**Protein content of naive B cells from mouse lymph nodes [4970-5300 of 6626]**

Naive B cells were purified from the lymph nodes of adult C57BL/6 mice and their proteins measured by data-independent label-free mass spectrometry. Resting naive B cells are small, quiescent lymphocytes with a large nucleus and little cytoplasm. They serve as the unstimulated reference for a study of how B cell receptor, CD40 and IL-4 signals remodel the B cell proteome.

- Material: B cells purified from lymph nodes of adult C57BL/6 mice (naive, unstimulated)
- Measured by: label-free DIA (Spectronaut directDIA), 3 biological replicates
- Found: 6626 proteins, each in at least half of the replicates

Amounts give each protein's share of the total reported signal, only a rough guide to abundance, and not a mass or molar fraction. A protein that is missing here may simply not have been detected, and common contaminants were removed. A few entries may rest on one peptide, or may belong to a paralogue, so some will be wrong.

| Gene | Protein name | Abundance (ppm) | Detected in |
| --- | --- | --- | --- |
| Dpy19l1 | Protein C-mannosyl-transferase DPY19L1 | 4.1 | 3/3 |
| Fastkd2 | FAST kinase domain-containing protein 2, mitochondrial | 4.1 | 3/3 |
| Mrps18a | Large ribosomal subunit protein mL66 | 4.1 | 3/3 |
| Atg16l1 | Autophagy-related protein 16-1 | 4.1 | 3/3 |
| Kdm5c | Lysine-specific demethylase 5C | 4.1 | 3/3 |
| Sf3b5 | Splicing factor 3B subunit 5 | 4.1 | 3/3 |
| Afg2b | ATPase family gene 2 protein homolog B | 4.1 | 3/3 |
| Abcb8 | Mitochondrial potassium channel ATP-binding subunit | 4.1 | 3/3 |
| Gpn3 | GPN-loop GTPase 3 | 4 | 3/3 |
| Bckdhb | 2-oxoisovalerate dehydrogenase subunit beta, mitochondrial | 4 | 3/3 |
| Szt2 | KICSTOR complex protein SZT2 | 4 | 3/3 |
| Wrap53 | Telomerase Cajal body protein 1 | 4 | 3/3 |
| Nsd1 | Histone-lysine N-methyltransferase, H3 lysine-36 specific | 4 | 3/3 |
| Scamp4 | Secretory carrier-associated membrane protein 4 | 4 | 3/3 |
| Etv3 | ETS translocation variant 3 | 4 | 3/3 |
| Q3UE31 | Uncharacterized protein KIAA0930 homolog | 4 | 3/3 |
| Emc4 | ER membrane protein complex subunit 4 | 4 | 3/3 |
| Fbxo28 | F-box only protein 28 | 4 | 3/3 |
| Bicd2 | Protein bicaudal D homolog 2 | 4 | 3/3 |
| Gatad1 | GATA zinc finger domain-containing protein 1 | 4 | 3/3 |
| Zfyve19 | Abscission/NoCut checkpoint regulator | 4 | 3/3 |
| Zcrb1 | Zinc finger CCHC-type and RNA-binding motif-containing protein 1 | 4 | 3/3 |
| Jmjd7 | Bifunctional peptidase and (3S)-lysyl hydroxylase Jmjd7 | 4 | 3/3 |
| H6pd | GDH/6PGL endoplasmic bifunctional protein | 4 | 3/3 |
| Kbtbd4 | Kelch repeat and BTB domain-containing protein 4 | 4 | 3/3 |
| Erg28 | Ergosterol biosynthetic protein 28 homolog | 4 | 3/3 |
| Vps37a | Vacuolar protein sorting-associated protein 37A | 4 | 3/3 |
| Kmt2e | Inactive histone-lysine N-methyltransferase 2E | 4 | 3/3 |
| H2bc3 | Histone H2B type 1-B | 4 | 2/3 |
| Pik3ca | Phosphatidylinositol 4,5-bisphosphate 3-kinase catalytic subunit alpha isoform | 4 | 3/3 |
| Tmc8 | Transmembrane channel-like protein 8 | 4 | 3/3 |
| Birc3 | Baculoviral IAP repeat-containing protein 3 | 4 | 3/3 |
| Mtif3 | Translation initiation factor IF-3, mitochondrial | 3.9 | 3/3 |
| Wdr45b | WD repeat domain phosphoinositide-interacting protein 3 | 3.9 | 3/3 |
| Cdk19 | Cyclin-dependent kinase 19 | 3.9 | 3/3 |
| Leng1 | Leukocyte receptor cluster member 1 homolog | 3.9 | 3/3 |
| Ndufaf6 | NADH dehydrogenase (ubiquinone) complex I, assembly factor 6 | 3.9 | 3/3 |
| Znf598 | E3 ubiquitin-protein ligase ZNF598 | 3.9 | 3/3 |
| Fbxo6 | F-box only protein 6 | 3.9 | 3/3 |
| Gtf2a1 | Transcription initiation factor IIA subunit 1 | 3.9 | 3/3 |
| Flot1 | Flotillin-1 | 3.9 | 3/3 |
| Kifc1 | Kinesin-like protein KIFC1 | 3.9 | 3/3 |
| Cdyl2 | Chromodomain Y-like protein 2 | 3.9 | 3/3 |
| Enpp1 | Ectonucleotide pyrophosphatase/phosphodiesterase family member 1 | 3.9 | 3/3 |
| Nckipsd | NCK-interacting protein with SH3 domain | 3.9 | 3/3 |
| Gtpbp8 | GTP-binding protein 8 | 3.9 | 3/3 |
| Ube2f | NEDD8-conjugating enzyme UBE2F | 3.9 | 3/3 |
| Chid1 | Chitinase domain-containing protein 1 | 3.9 | 3/3 |
| Vkorc1 | Vitamin K epoxide reductase complex subunit 1 | 3.9 | 3/3 |
| Phf12 | PHD finger protein 12 | 3.9 | 3/3 |
| Ppp3cc | Serine/threonine-protein phosphatase 2B catalytic subunit gamma isoform | 3.9 | 3/3 |
| Mkln1 | Muskelin | 3.9 | 3/3 |
| Zdhhc13 | Palmitoyltransferase ZDHHC13 | 3.9 | 3/3 |
| Nkrf | NF-kappa-B-repressing factor | 3.9 | 3/3 |
| Znf24 | Zinc finger protein 24 | 3.9 | 3/3 |
| Dhrs11 | Dehydrogenase/reductase SDR family member 11 | 3.9 | 3/3 |
| Aldh7a1 | Alpha-aminoadipic semialdehyde dehydrogenase | 3.9 | 3/3 |
| Mrpl30 | Large ribosomal subunit protein uL30m | 3.9 | 3/3 |
| Usb1 | U6 snRNA phosphodiesterase 1 | 3.9 | 3/3 |
| Nudt8 | Mitochondrial coenzyme A diphosphatase NUDT8 | 3.9 | 3/3 |
| Atp1a4 | Sodium/potassium-transporting ATPase subunit alpha-4 | 3.9 | 3/3 |
| Ptcd1 | Pentatricopeptide repeat-containing protein 1, mitochondrial | 3.9 | 3/3 |
| Sgk3 | Serine/threonine-protein kinase Sgk3 | 3.8 | 3/3 |
| Col1a1 | Collagen alpha-1(I) chain | 3.8 | 3/3 |
| Lclat1 | Lysocardiolipin acyltransferase 1 | 3.8 | 3/3 |
| Nde1 | Nuclear distribution protein nudE homolog 1 | 3.8 | 3/3 |
| Ubn1 | Ubinuclein-1 | 3.8 | 3/3 |
| Bcl7a | B-cell CLL/lymphoma 7 protein family member A | 3.8 | 3/3 |
| Rap2b | Ras-related protein Rap-2b | 3.8 | 3/3 |
| Dusp12 | Dual specificity protein phosphatase 12 | 3.8 | 3/3 |
| Fam76a | Protein FAM76A | 3.8 | 3/3 |
| Mtrfr | Mitochondrial translation release factor in rescue | 3.8 | 3/3 |
| Flcn | Folliculin | 3.8 | 3/3 |
| St14 | Suppressor of tumorigenicity 14 protein homolog | 3.8 | 3/3 |
| Slc30a7 | Zinc transporter 7 | 3.8 | 3/3 |
| Ltv1 | Protein LTV1 homolog | 3.8 | 3/3 |
| Gpcpd1 | Glycerophosphocholine phosphodiesterase GPCPD1 | 3.8 | 3/3 |
| Arhgap12 | Rho GTPase-activating protein 12 | 3.8 | 3/3 |
| Ppp2r2d | Serine/threonine-protein phosphatase 2A 55 kDa regulatory subunit B delta isoform | 3.8 | 3/3 |
| Q9CWU4 | UPF0690 protein C1orf52 homolog | 3.8 | 3/3 |
| Nufip2 | FMR1-interacting protein NUFIP2 | 3.8 | 3/3 |
| Secisbp2 | Selenocysteine insertion sequence-binding protein 2 | 3.8 | 3/3 |
| Cabin1 | B9Calcineurin binding protein 1 | 3.8 | 3/3 |
| Oxa1l | Mitochondrial inner membrane protein OXA1L | 3.8 | 3/3 |
| Tyw1 | S-adenosyl-L-methionine-dependent tRNA 4-demethylwyosine synthase TYW1 | 3.8 | 3/3 |
| Camkk2 | Calcium/calmodulin-dependent protein kinase kinase 2 | 3.8 | 3/3 |
| Arl6ip4 | ADP-ribosylation factor-like protein 6-interacting protein 4 | 3.8 | 3/3 |
| Pcmtd1 | Protein-L-isoaspartate O-methyltransferase domain-containing protein 1 | 3.8 | 3/3 |
| Orc2 | Origin recognition complex subunit 2 | 3.8 | 3/3 |
| Tmub1 | Transmembrane and ubiquitin-like domain-containing protein 1 | 3.8 | 3/3 |
| Rftn2 | Raftlin-2 | 3.8 | 3/3 |
| Mlf2 | Myeloid leukemia factor 2 | 3.7 | 3/3 |
| Nepro | Nucleolus and neural progenitor protein | 3.7 | 3/3 |
| Gtf2h3 | General transcription factor IIH subunit 3 | 3.7 | 3/3 |
| Zfyve1 | Zinc finger FYVE domain-containing protein 1 | 3.7 | 3/3 |
| Fchsd1 | F-BAR and double SH3 domains protein 1 | 3.7 | 3/3 |
| Lsm1 | U6 snRNA-associated Sm-like protein LSm1 | 3.7 | 3/3 |
| Rmnd1 | Required for meiotic nuclear division protein 1 homolog | 3.7 | 3/3 |
| Rnf123 | E3 ubiquitin-protein ligase RNF123 | 3.7 | 3/3 |
| Tmem19 | Transmembrane protein 19 | 3.7 | 2/3 |
| Paox | Peroxisomal N(1)-acetyl-spermine/spermidine oxidase | 3.7 | 3/3 |
| Rsrc1 | Serine/Arginine-related protein 53 | 3.7 | 3/3 |
| Sigmar1 | Sigma non-opioid intracellular receptor 1 | 3.7 | 3/3 |
| Chmp6 | Charged multivesicular body protein 6 | 3.7 | 3/3 |
| Slamf7 | SLAM family member 7 | 3.7 | 3/3 |
| Q91V76 | Ester hydrolase C11orf54 homolog | 3.7 | 3/3 |
| Smyd3 | Histone-lysine N-methyltransferase SMYD3 | 3.7 | 3/3 |
| Dpm3 | Dolichol-phosphate mannosyltransferase subunit 3 | 3.7 | 3/3 |
| Ighv3-6 | Ig heavy chain V region 3-6 | 3.7 | 3/3 |
| Ptp4a3 | Protein tyrosine phosphatase type IVA 3 | 3.7 | 3/3 |
| Mettl2 | tRNA N(3)-cytidine methyltransferase METTL2 | 3.7 | 3/3 |
| Tm9sf1 | Transmembrane 9 superfamily member 1 | 3.7 | 3/3 |
| Guf1 | Translation factor Guf1, mitochondrial | 3.7 | 3/3 |
| Arnt | Aryl hydrocarbon receptor nuclear translocator | 3.7 | 3/3 |
| Golga7 | Golgin subfamily A member 7 | 3.7 | 3/3 |
| Spart | Spartin | 3.6 | 3/3 |
| Mtg1 | Mitochondrial ribosome-associated GTPase 1 | 3.6 | 3/3 |
| Ifrd2 | Interferon-related developmental regulator 2 | 3.6 | 3/3 |
| Bltp2 | Bridge-like lipid transfer protein family member 2 | 3.6 | 3/3 |
| Uck2 | Uridine-cytidine kinase 2 | 3.6 | 2/3 |
| Elp6 | Elongator complex protein 6 | 3.6 | 3/3 |
| Hikeshi | Protein Hikeshi | 3.6 | 3/3 |
| Pecr | Peroxisomal trans-2-enoyl-CoA reductase | 3.6 | 3/3 |
| Esco1 | N-acetyltransferase ESCO1 | 3.6 | 3/3 |
| Fdx2 | Ferredoxin-2, mitochondrial | 3.6 | 3/3 |
| Cyb561d2 | Transmembrane reductase CYB561D2 | 3.6 | 3/3 |
| Wdr41 | WD repeat-containing protein 41 | 3.6 | 3/3 |
| Man1b1 | Endoplasmic reticulum mannosyl-oligosaccharide 1,2-alpha-mannosidase | 3.6 | 3/3 |
| Ell3 | RNA polymerase II elongation factor ELL3 | 3.6 | 3/3 |
| Agfg2 | Arf-GAP domain and FG repeat-containing protein 2 | 3.6 | 3/3 |
| Trub1 | Pseudouridylate synthase TRUB1 | 3.6 | 3/3 |
| Fndc3a | Fibronectin type-III domain-containing protein 3A | 3.6 | 3/3 |
| Znf280c | Zinc finger protein 280C | 3.6 | 3/3 |
| Wdr83 | WD repeat domain-containing protein 83 | 3.6 | 3/3 |
| Dcakd | Dephospho-CoA kinase domain-containing protein | 3.6 | 3/3 |
| Trit1 | tRNA dimethylallyltransferase | 3.6 | 3/3 |
| Rreb1 | Ras-responsive element-binding protein 1 | 3.6 | 3/3 |
| Rsl24d1 | Probable ribosome biogenesis protein RLP24 | 3.6 | 3/3 |
| Casp9 | Caspase-9 | 3.6 | 3/3 |
| Myof | Myoferlin | 3.6 | 3/3 |
| Vmp1 | Vacuole membrane protein 1 | 3.6 | 3/3 |
| Wbp4 | WW domain-binding protein 4 | 3.6 | 3/3 |
| Rad54l2 | Helicase ARIP4 | 3.5 | 3/3 |
| Mrfap1 | MORF4 family-associated protein 1 | 3.5 | 3/3 |
| Mitd1 | MIT domain-containing protein 1 | 3.5 | 3/3 |
| Nptn | Neuroplastin | 3.5 | 3/3 |
| Rgs10 | Regulator of G-protein signaling 10 | 3.5 | 3/3 |
| Q8WUR0 | Protein C19orf12 homolog | 3.5 | 3/3 |
| Zbtb1 | Zinc finger and BTB domain-containing protein 1 | 3.5 | 3/3 |
| Mllt6 | MLLT6 | 3.5 | 3/3 |
| Znf48 | Zinc finger protein 48 | 3.5 | 3/3 |
| Slc25a15 | Mitochondrial ornithine transporter 1 | 3.5 | 3/3 |
| Tmem63a | Mechanosensitive cation channel TMEM63A | 3.5 | 3/3 |
| Ypel5 | Protein yippee-like 5 | 3.5 | 3/3 |
| Clu | Clusterin | 3.5 | 3/3 |
| Ogfod1 | Prolyl 3-hydroxylase OGFOD1 | 3.5 | 3/3 |
| Dph5 | Diphthine methyl ester synthase | 3.5 | 3/3 |
| Stard3nl | STARD3 N-terminal-like protein | 3.5 | 3/3 |
| Gadd45gip1 | Large ribosomal subunit protein mL64 | 3.5 | 3/3 |
| Tmem258 | Dolichyl-diphosphooligosaccharide--protein glycosyltransferase subunit TMEM258 | 3.5 | 3/3 |
| Fam104a | A2A6Family with sequence similarity 104, member A | 3.5 | 3/3 |
| Rint1 | RAD50-interacting protein 1 | 3.5 | 3/3 |
| Fyco1 | FYVE and coiled-coil domain-containing protein 1 | 3.5 | 3/3 |
| Mipep | Mitochondrial intermediate peptidase | 3.5 | 3/3 |
| Dennd5a | DENN domain-containing protein 5A | 3.5 | 3/3 |
| Tyw5 | tRNA wybutosine-synthesizing protein 5 | 3.5 | 3/3 |
| Ankrd54 | Ankyrin repeat domain-containing protein 54 | 3.5 | 3/3 |
| Gdap2 | Ganglioside-induced differentiation-associated protein 2 | 3.5 | 3/3 |
| Rab2b | Ras-related protein Rab-2B | 3.5 | 3/3 |
| Aars2 | Alanine--tRNA ligase, mitochondrial | 3.5 | 3/3 |
| Arap2 | Arf-GAP with Rho-GAP domain, ANK repeat and PH domain-containing protein 2 | 3.5 | 3/3 |
| Vamp4 | Vesicle-associated membrane protein 4 | 3.5 | 3/3 |
| Csad | Cysteine sulfinic acid decarboxylase | 3.5 | 3/3 |
| Aar2 | Protein AAR2 homolog | 3.4 | 3/3 |
| Heca | Q3V1Hdc homolog, cell cycle regulator | 3.4 | 3/3 |
| Dipk1a | Divergent protein kinase domain 1A | 3.4 | 3/3 |
| Pank1 | Pantothenate kinase 1 | 3.4 | 3/3 |
| Msl2 | E3 ubiquitin-protein ligase MSL2 | 3.4 | 3/3 |
| Fntb | Protein farnesyltransferase subunit beta | 3.4 | 3/3 |
| Ell | RNA polymerase II elongation factor ELL | 3.4 | 3/3 |
| Mllt1 | Q8Leukemia-associated protein MLLT1 | 3.4 | 3/3 |
| Mrps10 | Small ribosomal subunit protein uS10m | 3.4 | 3/3 |
| Tmco6 | Transmembrane and coiled-coil domain-containing protein 6 | 3.4 | 3/3 |
| Pigo | GPI ethanolamine phosphate transferase 3, catalytic subunit | 3.4 | 3/3 |
| Lonp2 | Lon protease homolog 2, peroxisomal | 3.4 | 3/3 |
| Tmem30a | Cell cycle control protein 50A | 3.4 | 3/3 |
| Ift22 | Intraflagellar transport protein 22 homolog | 3.4 | 3/3 |
| Nxn | Nucleoredoxin | 3.4 | 3/3 |
| Mysm1 | Deubiquitinase MYSM1 | 3.4 | 3/3 |
| Taf11 | Transcription initiation factor TFIID subunit 11 | 3.4 | 3/3 |
| Cxcr5 | C-X-C chemokine receptor type 5 | 3.4 | 3/3 |
| Eif2ak3 | Eukaryotic translation initiation factor 2-alpha kinase 3 | 3.4 | 3/3 |
| Ndrg1 | Protein NDRG1 | 3.4 | 3/3 |
| Cox15 | Heme A synthase COX15 | 3.4 | 3/3 |
| Ap4m1 | AP-4 complex subunit mu-1 | 3.4 | 3/3 |
| Pop5 | Ribonuclease P/MRP protein subunit POP5 | 3.4 | 3/3 |
| Tspo | Translocator protein | 3.4 | 3/3 |
| Dnajc1 | DnaJ homolog subfamily C member 1 | 3.4 | 3/3 |
| Ppfibp2 | Liprin-beta-2 | 3.4 | 3/3 |
| Hace1 | E3 ubiquitin-protein ligase HACE1 | 3.3 | 3/3 |
| Slc35c1 | GDP-fucose transporter 1 | 3.3 | 3/3 |
| Rpl37 | Large ribosomal subunit protein eL37 | 3.3 | 3/3 |
| Comp | Cartilage oligomeric matrix protein | 3.3 | 3/3 |
| Txn2 | Thioredoxin, mitochondrial | 3.3 | 3/3 |
| Atpaf2 | ATP synthase mitochondrial F1 complex assembly factor 2 | 3.3 | 3/3 |
| Apob | Apolipoprotein B-100 | 3.3 | 3/3 |
| Tbc1d25 | TBC1 domain family member 25 | 3.3 | 3/3 |
| Supt20h | Transcription factor SPT20 homolog | 3.3 | 3/3 |
| Pknox1 | Homeobox protein PKNOX1 | 3.3 | 3/3 |
| Tmed4 | Transmembrane emp24 domain-containing protein 4 | 3.3 | 3/3 |
| Trip10 | Cdc42-interacting protein 4 | 3.3 | 3/3 |
| Slc38a1 | Sodium-coupled neutral amino acid symporter 1 | 3.3 | 3/3 |
| Arrdc1 | Arrestin domain-containing protein 1 | 3.3 | 3/3 |
| Taok2 | Serine/threonine-protein kinase TAO2 | 3.3 | 3/3 |
| St6gal1 | Beta-galactoside alpha-2,6-sialyltransferase 1 | 3.3 | 3/3 |
| Tmem126b | Complex I assembly factor TMEM126B, mitochondrial | 3.3 | 3/3 |
| Cep63 | Centrosomal protein of 63 kDa | 3.3 | 3/3 |
| Ddx19b | Q8R3RNA helicase | 3.3 | 3/3 |
| Micall1 | MICAL-like protein 1 | 3.3 | 3/3 |
| Ei24 | Etoposide-induced protein 2.4 | 3.3 | 3/3 |
| Bbx | HMG box transcription factor BBX | 3.3 | 3/3 |
| mt-Nd2 | NADH-ubiquinone oxidoreductase chain 2 | 3.3 | 3/3 |
| Rxra | Retinoic acid receptor RXR-alpha | 3.3 | 3/3 |
| Plpp6 | Polyisoprenoid diphosphate/phosphate phosphohydrolase PLPP6 | 3.3 | 3/3 |
| Dcp2 | m7GpppN-mRNA hydrolase | 3.3 | 3/3 |
| Fastkd5 | FAST kinase domain-containing protein 5, mitochondrial | 3.3 | 3/3 |
| Rce1 | CAAX prenyl protease 2 | 3.3 | 3/3 |
| Zswim8 | Zinc finger SWIM domain-containing protein 8 | 3.3 | 3/3 |
| Pam16 | Mitochondrial import inner membrane translocase subunit TIM16 | 3.3 | 3/3 |
| Znf608 | Zinc finger protein 608 | 3.3 | 3/3 |
| Rad18 | E3 ubiquitin-protein ligase RAD18 | 3.3 | 3/3 |
| Timm22 | Mitochondrial import inner membrane translocase subunit Tim22 | 3.3 | 3/3 |
| Txnip | Thioredoxin-interacting protein | 3.3 | 3/3 |
| Eef1akmt1 | EEF1A lysine methyltransferase 1 | 3.3 | 3/3 |
| Plxnb2 | Plexin-B2 | 3.2 | 3/3 |
| Prdm10 | PR domain zinc finger protein 10 | 3.2 | 3/3 |
| Romo1 | Reactive oxygen species modulator 1 | 3.2 | 3/3 |
| Pkp1 | Plakophilin-1 | 3.2 | 3/3 |
| Lin54 | Protein lin-54 homolog | 3.2 | 3/3 |
| Riok2 | Serine/threonine-protein kinase RIO2 | 3.2 | 3/3 |
| Mindy1 | Ubiquitin carboxyl-terminal hydrolase MINDY-1 | 3.2 | 3/3 |
| Slc35b2 | Adenosine 3'-phospho 5'-phosphosulfate transporter 1 | 3.2 | 3/3 |
| Ggact | Gamma-glutamylaminecyclotransferase | 3.2 | 3/3 |
| Htatip2 | Protein HTATIP2 | 3.2 | 3/3 |
| S100a4 | Protein S100-A4 | 3.2 | 3/3 |
| Slc25a45 | Solute carrier family 25 member 45 | 3.2 | 3/3 |
| Txnrd3 | Thioredoxin reductase 3 | 3.2 | 3/3 |
| Sergef | Secretion-regulating guanine nucleotide exchange factor | 3.2 | 3/3 |
| Tm6sf1 | Transmembrane 6 superfamily member 1 | 3.2 | 3/3 |
| Cd36 | Platelet glycoprotein 4 | 3.2 | 3/3 |
| Mrpl34 | Large ribosomal subunit protein bL34m | 3.2 | 3/3 |
| Kifbp | KIF-binding protein | 3.2 | 3/3 |
| Trappc14 | Trafficking protein particle complex subunit 14 | 3.2 | 3/3 |
| Ccdc43 | Coiled-coil domain-containing protein 43 | 3.2 | 3/3 |
| Mgst1 | Microsomal glutathione S-transferase 1 | 3.2 | 3/3 |
| Bmi1 | Polycomb complex protein BMI-1 | 3.2 | 3/3 |
| Stambp | STAM-binding protein | 3.2 | 3/3 |
| Tnfrsf13c | Tumor necrosis factor receptor superfamily member 13C | 3.2 | 3/3 |
| Trappc2 | Trafficking protein particle complex subunit 2 | 3.2 | 3/3 |
| Casp7 | Caspase-7 | 3.2 | 3/3 |
| Med6 | Mediator of RNA polymerase II transcription subunit 6 | 3.2 | 3/3 |
| Ankrd28 | Serine/threonine-protein phosphatase 6 regulatory ankyrin repeat subunit A | 3.2 | 3/3 |
| Ap4b1 | AP-4 complex subunit beta-1 | 3.2 | 3/3 |
| Crlf2 | Cytokine receptor-like factor 2 | 3.1 | 3/3 |
| Elk4 | ETS domain-containing protein Elk-4 | 3.1 | 3/3 |
| Xpa | DNA repair protein complementing XP-A cells homolog | 3.1 | 3/3 |
| Ttc14 | Tetratricopeptide repeat protein 14 | 3.1 | 3/3 |
| Snx11 | Sorting nexin-11 | 3.1 | 3/3 |
| Ptpre | Receptor-type tyrosine-protein phosphatase epsilon | 3.1 | 3/3 |
| Serhl | Serine hydrolase-like protein | 3.1 | 3/3 |
| Lrrfip2 | Leucine-rich repeat flightless-interacting protein 2 | 3.1 | 3/3 |
| Micu1 | Calcium uptake protein 1, mitochondrial | 3.1 | 3/3 |
| Fam118b | Protein FAM118B | 3.1 | 3/3 |
| Hide1 | Protein HIDE1 | 3.1 | 3/3 |
| Mrps14 | Small ribosomal subunit protein uS14m | 3.1 | 3/3 |
| Tmem9b | Transmembrane protein 9B | 3.1 | 3/3 |
| Tmc6 | Transmembrane channel-like protein 6 | 3.1 | 3/3 |
| Ankmy2 | Ankyrin repeat and MYND domain-containing protein 2 | 3.1 | 3/3 |
| Hmgn3 | High mobility group nucleosome-binding domain-containing protein 3 | 3.1 | 3/3 |
| Cryz | Quinone oxidoreductase | 3.1 | 3/3 |
| Fxn | Frataxin, mitochondrial | 3.1 | 3/3 |
| Manba | Beta-mannosidase | 3.1 | 3/3 |
| Rwdd1 | RWD domain-containing protein 1 | 3.1 | 3/3 |
| Vma12 | Vacuolar ATPase assembly protein VMA12 | 3.1 | 3/3 |
| Trip4 | Activating signal cointegrator 1 | 3.1 | 3/3 |
| Tex264 | Testis-expressed protein 264 homolog | 3.1 | 3/3 |
| Rab32 | Ras-related protein Rab-32 | 3.1 | 3/3 |
| Nudt10/Nudt11 | Diphosphoinositol polyphosphate phosphohydrolase 3-alpha | 3.1 | 2/3 |
| Mus81 | Structure-specific endonuclease subunit MUS81 | 3.1 | 3/3 |
| Abcc1 | Multidrug resistance-associated protein 1 | 3.1 | 3/3 |
| Iglc2 | Ig lambda-2 chain C region | 3.1 | 3/3 |
| Plcg1 | 1-phosphatidylinositol 4,5-bisphosphate phosphodiesterase gamma-1 | 3.1 | 2/3 |
| Eef2k | Eukaryotic elongation factor 2 kinase | 3 | 3/3 |
| Fuca1 | Tissue alpha-L-fucosidase | 3 | 3/3 |
| Cep78 | Centrosomal protein of 78 kDa | 3 | 3/3 |
| Slc66a3 | Solute carrier family 66 member 3 | 3 | 3/3 |
| Tango6 | Transport and Golgi organization protein 6 homolog | 3 | 3/3 |
| Dtx2 | Probable E3 ubiquitin-protein ligase DTX2 | 3 | 3/3 |
| Yipf3 | Protein YIPF3 | 3 | 3/3 |
| Rmnd5a | E3 ubiquitin-protein ligase RMND5A | 3 | 3/3 |
| Irak1 | Interleukin-1 receptor-associated kinase 1 | 3 | 3/3 |
| Dclk2 | Serine/threonine-protein kinase DCLK2 | 3 | 3/3 |
| Utrn | E9Q6Utrophin | 3 | 3/3 |
| Pelo | Protein pelota homolog | 3 | 3/3 |
| Bag4 | BAG family molecular chaperone regulator 4 | 3 | 3/3 |
| Tspan14 | Tetraspanin-14 | 3 | 3/3 |
| Crtc1 | CREB-regulated transcription coactivator 1 | 3 | 3/3 |
| Pcyox1l | Prenylcysteine oxidase 1-like | 3 | 3/3 |
| Cdk4 | Cyclin-dependent kinase 4 | 3 | 3/3 |
| Phaf1 | Phagosome assembly factor 1 | 3 | 3/3 |
| Bnip2 | BCL2/adenovirus E1B 19 kDa protein-interacting protein 2 | 3 | 3/3 |
| Ccdc117 | Coiled-coil domain-containing protein 117 | 3 | 3/3 |
| Cdc34 | Ubiquitin-conjugating enzyme E2 R1 | 3 | 2/3 |
| Mrpl20 | Large ribosomal subunit protein bL20m | 3 | 3/3 |
| Taok1 | Serine/threonine-protein kinase TAO1 | 3 | 2/3 |
| Foxj2 | Forkhead box protein J2 | 3 | 3/3 |
| Znf106 | Zinc finger protein 106 | 3 | 3/3 |
| Med18 | Mediator of RNA polymerase II transcription subunit 18 | 3 | 3/3 |
| Papolg | Poly(A) polymerase gamma | 3 | 3/3 |
| Mterf2 | Transcription termination factor 2, mitochondrial | 3 | 3/3 |
| Arl2bp | ADP-ribosylation factor-like protein 2-binding protein | 3 | 3/3 |
| Arl6ip6 | ADP-ribosylation factor-like protein 6-interacting protein 6 | 3 | 3/3 |
| R3hcc1l | Coiled-coil domain-containing protein R3HCC1L | 3 | 3/3 |
| Grsf1 | G-rich sequence factor 1 | 3 | 3/3 |
| Znf746 | Zinc finger protein 746 | 2.9 | 3/3 |
| Pigx | GPI alpha-1,4-mannosyltransferase I, stabilizing subunit | 2.9 | 3/3 |
| Sinhcaf | SIN3-HDAC complex-associated factor | 2.9 | 3/3 |
| Hif1an | Hypoxia-inducible factor 1-alpha inhibitor | 2.9 | 3/3 |
| Ptrhd1 | Putative peptidyl-tRNA hydrolase PTRHD1 | 2.9 | 3/3 |
| Ccnl1 | Cyclin-L1 | 2.9 | 3/3 |
| Morf4l2 | Mortality factor 4-like protein 2 | 2.9 | 3/3 |